## Protein content of unstressed anthers of the rice cultivar Moroberekan before anthesis (1 to 199 of 1595)

This sample covers anthers of Moroberekan, a tropical japonica rice known to be heat sensitive during flowering, grown at control temperatures of 28–30°C. Anthers were taken from the middle part of spikelets just before the flowers opened, when the pollen is close to maturity. Proteins were identified by shotgun LC-MS/MS after a brief SDS-PAGE pre-fractionation.

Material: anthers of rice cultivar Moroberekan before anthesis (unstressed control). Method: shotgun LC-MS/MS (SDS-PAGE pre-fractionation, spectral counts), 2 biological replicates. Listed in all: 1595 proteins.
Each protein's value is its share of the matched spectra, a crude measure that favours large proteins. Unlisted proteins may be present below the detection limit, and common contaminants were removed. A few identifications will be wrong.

1. alpha-glucan phosphorylast isozyme, putative, expressed (LOC_Os01g63270.1)	6200 ppm
2. cupin domain containing protein, expressed (LOC_Os01g74480.1)	4600 ppm
3. Heat shock 70 kDa protein BIP1 (BIP1)	4300 ppm
4. ATP synthase subunit beta, mitochondrial (ATPB)	4200 ppm
5. ATP synthase, putative, expressed (LOC_Os01g49190.1)	4100 ppm
6. Actin-1 (ACT1)	4100 ppm
7. actin, putative, expressed (LOC_Os12g44350)	4100 ppm
8. heat shock protein, putative, expressed (LOC_Os06g50300.1)	4000 ppm
9. DnaK family protein, putative, expressed (LOC_Os03g16860)	3800 ppm
10. cupin domain containing protein, expressed (LOC_Os05g02520.1)	3700 ppm
11. 14-3-3-like protein GF14-D (GF14D)	3600 ppm
12. 4-alpha-glucanotransferase DPE2 (DPE2)	3600 ppm
13. ATP synthase, putative, expressed (LOC_Os06g37180.1)	3500 ppm
14. Hexokinase-5 (HXK5)	3500 ppm
15. Probable sucrose-phosphate synthase 1 (SPS1)	3400 ppm
16. Enolase (ENO1)	3400 ppm
17. peroxidase precursor, putative, expressed (LOC_Os03g05770.1)	3400 ppm
18. enolase, putative, expressed (LOC_Os03g14450)	3300 ppm
19. 14-3-3-like protein GF14-F (GF14F)	3100 ppm
20. ATP synthase, putative, expressed (LOC_Os06g45120.1)	3000 ppm
21. UTP--glucose-1-phosphate uridylyltransferase, putative, expressed (LOC_Os02g02560.1)	3000 ppm
22. DnaK family protein, putative, expressed (LOC_Os03g60620)	3000 ppm
23. ATP synthase, putative, expressed (LOC_Os01g51380.1)	2900 ppm
24. actin, putative, expressed (LOC_Os11g06390)	2900 ppm
25. DnaK family protein, putative, expressed (LOC_Os01g62290.1)	2900 ppm
26. DnaK family protein, putative, expressed (LOC_Os05g38530.1)	2900 ppm
27. DnaK family protein, putative, expressed (LOC_Os11g47760)	2800 ppm
28. Actin-3 (ACT3)	2800 ppm
29. Heat shock protein 81-1 (HSP81-1)	2800 ppm
30. aconitate hydratase protein, putative, expressed (LOC_Os03g04410)	2800 ppm
31. phosphoglucomutase, putative, expressed (LOC_Os03g50480)	2800 ppm
32. Actin-2 (ACT2)	2700 ppm
33. UDP-arabinopyranose mutase 1 (UAM1)	2600 ppm
34. elongation factor, putative, expressed (LOC_Os02g32030.1)	2600 ppm
35. heat shock protein, putative, expressed (LOC_Os09g30412.1)	2600 ppm
36. Beta-galactosidase 1 (Os01g0533400)	2600 ppm
37. heat shock protein, putative, expressed (LOC_Os09g30418.1)	2600 ppm
38. elongation factor, putative, expressed (LOC_Os04g02820.1)	2600 ppm
39. reticuline oxidase-like protein precursor, putative, expressed (LOC_Os06g35590.1)	2500 ppm
40. Clathrin heavy chain 1 (Os11g0104900)	2500 ppm
41. ATP synthase, putative, expressed (LOC_Os02g07870.1)	2500 ppm
42. glycosyl hydrolases, putative, expressed (LOC_Os04g45290.1)	2400 ppm
43. Glyceraldehyde-3-phosphate dehydrogenase 2, cytosolic (GAPC2)	2400 ppm
44. UDP-arabinopyranose mutase 3 (UAM3)	2400 ppm
45. Inositol-3-phosphate synthase 1 (RINO2)	2400 ppm
46. T-complex protein, putative, expressed (LOC_Os10g32550)	2400 ppm
47. ATP synthase, putative, expressed (LOC_Os09g08910.1)	2400 ppm
48. Putative aconitate hydratase, cytoplasmic (Os08g0191100)	2300 ppm
49. glycosyl hydrolases, putative, expressed (LOC_Os02g01590.1)	2300 ppm
50. UTP--glucose-1-phosphate uridylyltransferase, putative, expressed (LOC_Os09g38030.1)	2300 ppm
51. glutamate decarboxylase, putative, expressed (LOC_Os03g51080)	2300 ppm
52. glutamate decarboxylase, putative, expressed (LOC_Os04g37460.1)	2300 ppm
53. Chaperone protein ClpC1, chloroplastic (CLPC1)	2300 ppm
54. Tubulin beta-3 chain (TUBB3)	2200 ppm
55. Tubulin beta-7 chain (TUBB7)	2200 ppm
56. 14-3-3-like protein GF14-C (GF14C)	2200 ppm
57. Tubulin beta-8 chain (TUBB8)	2200 ppm
58. alpha-glucan water dikinase, chloroplast precursor, putative, expressed (LOC_Os06g30310.1)	2200 ppm
59. Ent-kaurenoic acid oxidase (KAO)	2200 ppm
60. aldehyde dehydrogenase, putative, expressed (LOC_Os02g49720.3)	2200 ppm
61. Glyceraldehyde-3-phosphate dehydrogenase 3, cytosolic (GAPC3)	2100 ppm
62. rab GDP dissociation inhibitor alpha, putative, expressed (LOC_Os03g16900)	2100 ppm
63. Tubulin beta-4 chain (TUBB4)	2100 ppm
64. Tubulin beta-6 chain (TUBB6)	2100 ppm
65. Beta-glucosidase 38 (BGLU38)	2100 ppm
66. Eukaryotic initiation factor 4A-1 (Os06g0701100)	2100 ppm
67. cell division control protein 48 homolog E, putative, expressed (LOC_Os10g30580)	2100 ppm
68. T-complex protein, putative, expressed (LOC_Os03g04970)	2100 ppm
69. Tubulin beta-1 chain (TUBB1)	2100 ppm
70. Eukaryotic initiation factor 4A-3 (Os02g0146600)	2100 ppm
71. periplasmic beta-glucosidase precursor, putative, expressed (LOC_Os03g53790)	2000 ppm
72. peroxidase precursor, putative, expressed (LOC_Os02g50770.1)	2000 ppm
73. Beta-galactosidase 13 (Os10g0330600)	2000 ppm
74. Anthranilate synthase alpha subunit 1, chloroplastic (ASA1)	2000 ppm
75. cell division control protein 48 homolog E, putative, expressed (LOC_Os03g05730)	2000 ppm
76. peroxidase precursor, putative, expressed (LOC_Os09g29490.1)	2000 ppm
77. DnaK family protein, putative, expressed (LOC_Os03g16920)	2000 ppm
78. L-ascorbate peroxidase 1, cytosolic (APX1)	1900 ppm
79. Expansin-B1 (EXPB1a)	1900 ppm
80. phosphoglycerate kinase protein, putative, expressed (LOC_Os02g07260.2)	1900 ppm
81. ADP,ATP carrier protein, mitochondrial (Os02g0718900)	1900 ppm
82. 2-oxoglutarate dehydrogenase E1 component, mitochondrial precursor, putative, expressed (LOC_Os04g32020.1)	1900 ppm
83. cytochrome c1-1, heme protein, mitochondrial precursor, putative, expressed (LOC_Os05g23620.2)	1900 ppm
84. Sucrose synthase 2 (SUS2)	1900 ppm
85. Acetyl-CoA carboxylase 2 (ACC2)	1900 ppm
86. Ent-copalyl diphosphate synthase 1, chloroplastic (CPS1)	1800 ppm
87. Actin-7 (ACT7)	1800 ppm
88. 2Fe-2S iron-sulfur cluster binding domain containing protein, expressed (LOC_Os03g50540)	1800 ppm
89. Nucleoside diphosphate kinase 1 (NDKR)	1800 ppm
90. annexin, putative, expressed (LOC_Os06g11800.1)	1800 ppm
91. 14-3-3-like protein GF14-A (GF14A)	1800 ppm
92. glycosyl hydrolase family 10 protein, putative, expressed (LOC_Os10g21110)	1800 ppm
93. actin, putative, expressed (LOC_Os01g73310.1)	1800 ppm
94. Fructokinase-2 (FRK2)	1800 ppm
95. Aminopeptidase M1-A (Os02g0218200)	1800 ppm
96. elongation factor Tu, putative, expressed (LOC_Os03g63410)	1700 ppm
97. Aminopeptidase M1-B (Os08g0398700)	1700 ppm
98. T-complex protein, putative, expressed (LOC_Os06g02380.1)	1700 ppm
99. DnaK family protein, putative, expressed (LOC_Os02g53420.1)	1700 ppm
100. citrate synthase, putative, expressed (LOC_Os02g10070.1)	1700 ppm
101. mitochondrial-processing peptidase subunit alpha, mitochondrial precursor, putative, expressed (LOC_Os01g09560.1)	1700 ppm
102. monocopper oxidase, putative, expressed (LOC_Os01g60080.1)	1600 ppm
103. Glyceraldehyde-3-phosphate dehydrogenase 1, cytosolic (GAPC1)	1600 ppm
104. transaldolase, putative, expressed (LOC_Os01g70170.1)	1600 ppm
105. T-complex protein, putative, expressed (LOC_Os03g64210)	1600 ppm
106. DnaK family protein, putative, expressed (LOC_Os02g48110.1)	1600 ppm
107. heat shock protein, putative, expressed (LOC_Os12g32986)	1600 ppm
108. phospholipase D, putative, expressed (LOC_Os05g07880.2)	1600 ppm
109. SacI homology domain containing protein, expressed (LOC_Os11g20384)	1600 ppm
110. DnaK family protein, putative, expressed (LOC_Os09g31486.1)	1600 ppm
111. 5-methyltetrahydropteroyltriglutamate--homocysteine methyltransferase 1 (Os12g0623900)	1600 ppm
112. Glucose-6-phosphate isomerase, cytosolic B (Os06g0256500)	1600 ppm
113. Chaperone protein ClpC2, chloroplastic (CLPC2)	1600 ppm
114. 5-methyltetrahydropteroyltriglutamate--homocysteine methyltransferase 2 (Os12g0624000)	1600 ppm
115. aldehyde dehydrogenase, putative, expressed (LOC_Os07g09060.1)	1600 ppm
116. E1-E2 ATPase domain containing protein, expressed (LOC_Os05g25550.1)	1600 ppm
117. Putative beta-galactosidase 10 (Os06g0628500)	1600 ppm
118. 2,3-bisphosphoglycerate-independent phosphoglycerate mutase, putative, expressed (LOC_Os01g60190.1)	1500 ppm
119. 2-isopropylmalate synthase B, putative, expressed (LOC_Os12g04440)	1500 ppm
120. Glucose-6-phosphate isomerase, cytosolic A (Os03g0776000)	1500 ppm
121. Chaperone protein ClpB2, chloroplastic (CLPB2)	1500 ppm
122. ATP synthase gamma chain, putative, expressed (LOC_Os10g17280)	1500 ppm
123. peptidyl-prolyl cis-trans isomerase, putative, expressed (LOC_Os02g02890.1)	1500 ppm
124. pollen allergen, putative, expressed (LOC_Os04g26230.1)	1500 ppm
125. 14-3-3-like protein GF14-B (GF14B)	1500 ppm
126. L-ascorbate peroxidase 2, cytosolic (APX2)	1500 ppm
127. 2-oxoglutarate dehydrogenase E1 component, mitochondrial precursor, putative, expressed (LOC_Os07g49520.1)	1500 ppm
128. beta-D-xylosidase, putative, expressed (LOC_Os11g19160)	1500 ppm
129. Aminopeptidase M1-C (Os09g0362500)	1400 ppm
130. calreticulin precursor protein, putative, expressed (LOC_Os04g32950.2)	1400 ppm
131. lactate/malate dehydrogenase, putative, expressed (LOC_Os01g46070.1)	1400 ppm
132. NADP-dependent malic enzyme, chloroplast precursor, putative, expressed (LOC_Os05g09440.1)	1400 ppm
133. CBS domain containing membrane protein, putative, expressed (LOC_Os01g69240.1)	1400 ppm
134. ADP-ribosylation factor, putative, expressed (LOC_Os01g16030.3)	1400 ppm
135. cytochrome c1-1, heme protein, mitochondrial precursor, putative, expressed (LOC_Os01g70960.1)	1400 ppm
136. Phosphoglucan, water dikinase, chloroplastic (GWD3)	1400 ppm
137. heat shock protein, putative, expressed (LOC_Os04g01740.1)	1400 ppm
138. Catalase isozyme B (CATB)	1400 ppm
139. ribosomal protein L4, putative, expressed (LOC_Os07g08330.1)	1400 ppm
140. pollen allergen, putative, expressed (LOC_Os04g25150.1)	1400 ppm
141. dehydrogenase, putative, expressed (LOC_Os01g46610.1)	1400 ppm
142. citrate synthase, putative, expressed (LOC_Os11g33240)	1400 ppm
143. 14-3-3 protein, putative, expressed (LOC_Os02g36974.1)	1400 ppm
144. Tubulin alpha-1 chain (TUBA1)	1400 ppm
145. annexin, putative, expressed (LOC_Os02g51750.1)	1400 ppm
146. heparanase-like protein precursor, putative, expressed (LOC_Os07g40740.1)	1400 ppm
147. retrotransposon protein, putative, unclassified, expressed (LOC_Os11g43640)	1400 ppm
148. Pyruvate dehydrogenase E1 component subunit alpha-1, mitochondrial (Os02g0739600)	1400 ppm
149. phosphoenolpyruvate carboxylase, putative, expressed (LOC_Os02g14770.1)	1400 ppm
150. cysteine proteinase EP-B 1 precursor, putative, expressed (LOC_Os09g21370.1)	1400 ppm
151. Glutamate synthase 1 [NADH], chloroplastic (Os01g0681900)	1300 ppm
152. mitochondrial-processing peptidase subunit, mitochondrial precursor, putative, expressed (LOC_Os03g11410)	1300 ppm
153. pollen allergen, putative, expressed (LOC_Os06g45180.1)	1300 ppm
154. pollen allergen, putative, expressed (LOC_Os06g45190.1)	1300 ppm
155. Beta-galactosidase 12 (Os09g0539200)	1300 ppm
156. kinase, pfkB family, putative, expressed (LOC_Os02g41590.1)	1300 ppm
157. alanyl-tRNA synthetase, putative, expressed (LOC_Os10g10244)	1300 ppm
158. Peroxisomal fatty acid beta-oxidation multifunctional protein (MFP)	1300 ppm
159. Ferredoxin-dependent glutamate synthase, chloroplastic (GLU)	1300 ppm
160. Cysteine endopeptidase RepA (REPA)	1300 ppm
161. 26S protease regulatory subunit 6A, putative, expressed (LOC_Os06g07630.1)	1300 ppm
162. mitochondrial ATP synthase precursor, putative, expressed (LOC_Os02g03860.1)	1300 ppm
163. pollen allergen, putative, expressed (LOC_Os04g26220.1)	1300 ppm
164. 6-phosphogluconate dehydrogenase, decarboxylating 1 (G6PGH1)	1300 ppm
165. erythronate-4-phosphate dehydrogenase, putative, expressed (LOC_Os11g26850)	1300 ppm
166. oxidoreductase, 2OG-Fe oxygenase family protein, putative, expressed (LOC_Os07g07410.2)	1300 ppm
167. heat shock protein, putative, expressed (LOC_Os09g29840.1)	1300 ppm
168. Aspartate aminotransferase, cytoplasmic (Os01g0760600)	1300 ppm
169. Delta-1-pyrroline-5-carboxylate synthase 1 (P5CS1)	1300 ppm
170. Polygalacturonase inhibitor 1 (FOR1)	1300 ppm
171. phospholipase D, putative, expressed (LOC_Os09g25390.1)	1300 ppm
172. Hexokinase-6 (HXK6)	1200 ppm
173. Gibberellin 20 oxidase 3 (GA20OX3)	1200 ppm
174. 2-oxo acid dehydrogenases acyltransferase domain containing protein, expressed (LOC_Os02g01500.1)	1200 ppm
175. enolase, putative, expressed (LOC_Os09g20820.1)	1200 ppm
176. acetyl-CoA acetyltransferase, cytosolic, putative, expressed (LOC_Os09g07830.1)	1200 ppm
177. Protein disulfide isomerase-like 1-1 (PDIL1-1)	1200 ppm
178. DnaK family protein, putative, expressed (LOC_Os03g02260)	1200 ppm
179. aminotransferase, classes I and II, domain containing protein, expressed (LOC_Os02g55420.1)	1200 ppm
180. transketolase, chloroplast precursor, putative, expressed (LOC_Os06g04270.1)	1200 ppm
181. 1,4-alpha-glucan-branching enzyme, chloroplast precursor, putative, expressed (LOC_Os02g32660.1)	1200 ppm
182. 26S protease regulatory subunit, putative, expressed (LOC_Os02g10640.1)	1200 ppm
183. Fructose-bisphosphate aldolase 1, cytoplasmic (FBA1)	1200 ppm
184. fasciclin-like arabinogalactan protein 8 precursor, putative, expressed (LOC_Os02g26290.1)	1200 ppm
185. 40S ribosomal protein S3-1, putative, expressed (LOC_Os03g38000)	1100 ppm
186. OsSub40 - Putative Subtilisin homologue, expressed (LOC_Os04g10360.1)	1100 ppm
187. Malate dehydrogenase, cytoplasmic (Os10g0478200)	1100 ppm
188. Tryptophan aminotransferase-related protein 1 (TAR1)	1100 ppm
189. phosphoglycerate kinase protein, putative, expressed (LOC_Os06g45710.1)	1100 ppm
190. Probable glutathione S-transferase GSTF2 (GSTF2)	1100 ppm
191. heat shock protein, putative, expressed (LOC_Os08g38086.4)	1100 ppm
192. Indole-3-acetic acid-amido synthetase GH3.8 (GH3.8)	1100 ppm
193. ATP/GTP/Ca++ binding protein, putative, expressed (LOC_Os03g59590)	1100 ppm
194. TUDOR protein with multiple SNc domains, putative, expressed (LOC_Os02g32350.1)	1100 ppm
195. tubulin/FtsZ domain containing protein, putative, expressed (LOC_Os03g51600)	1100 ppm
196. Pyruvate dehydrogenase E1 component subunit beta-2, mitochondrial (Os09g0509200)	1100 ppm
197. UDP-glucose 6-dehydrogenase 2 (UGD2)	1100 ppm
198. pectinesterase, putative, expressed (LOC_Os04g38560.1)	1100 ppm
199. pyruvate kinase, putative, expressed (LOC_Os10g42100)	1100 ppm

Alpha-glucan phosphorylase leads the ranking, and other enzymes of starch and sucrose handling also rank high, including DPE2, sucrose-phosphate synthase 1, hexokinase-5 and UGPase. This reflects the starch reserves that rice pollen builds up before anthesis. Abundant chaperones (BiP, HSP70 and HSP90 family members) and mitochondrial ATP synthase point to active protein folding and respiration in the developing pollen.